== Gja8 (Gap junction alpha-8 protein), Mus musculus [P28236] ==

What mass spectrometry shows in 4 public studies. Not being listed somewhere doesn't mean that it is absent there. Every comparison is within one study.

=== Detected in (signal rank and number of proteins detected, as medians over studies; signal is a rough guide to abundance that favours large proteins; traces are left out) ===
• lens  rank 45 of 3100 (2 studies, 32 to 58)
• lens fiber cells  rank 160 of 2300 (1 study)

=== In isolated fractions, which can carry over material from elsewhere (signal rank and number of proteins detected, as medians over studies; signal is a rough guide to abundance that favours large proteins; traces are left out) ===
• lens, membranes  rank 43 of 330 (1 study)
• lens, cytoskeleton  rank 38 of 200 (1 study)

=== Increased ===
• whole lenses of postnatal day 1 C57BL/6J mice vs whole lenses of embryonic day 15.5 C57BL/6J mice | postnatal day 1 vs embryonic day 15.5, wild type | 1.4× (n=3)

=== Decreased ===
• whole lenses of postnatal day 1 C57BL/6J mice | K6W-Ub transgenic vs wild type, at postnatal day 1 | 1.9× (n=3)
• whole lenses of postnatal day 30 C57BL/6J mice vs whole lenses of postnatal day 1 C57BL/6J mice | postnatal day 30 vs postnatal day 1, wild type | 2.7× (n=3)